## BTD – Biotinidase, Felis catus

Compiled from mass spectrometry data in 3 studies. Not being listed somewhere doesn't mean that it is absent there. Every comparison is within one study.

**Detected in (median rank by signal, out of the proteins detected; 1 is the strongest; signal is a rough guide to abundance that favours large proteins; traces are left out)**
- blood serum: no. 200 of 1600 (1 study)
- urine: no. 130 of 200 (1 study)
- renal medulla: no. 1600 of 2400 (1 study)